== Mycolicibacterium smegmatis Lysine--tRNA ligase (lysS) [A0R577] ==

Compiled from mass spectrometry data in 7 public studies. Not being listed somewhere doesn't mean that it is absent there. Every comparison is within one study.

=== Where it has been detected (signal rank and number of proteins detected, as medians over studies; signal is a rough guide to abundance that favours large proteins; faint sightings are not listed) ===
cultured cells — rank 290 of 3200 (6 studies, 190 to 940)

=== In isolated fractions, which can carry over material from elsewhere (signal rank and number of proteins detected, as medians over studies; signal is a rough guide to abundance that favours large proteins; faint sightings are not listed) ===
cultured cells, soluble fraction — rank 82 of 1600 (1 study)
cultured cells, ribosomes — rank 730 of 3100 (1 study)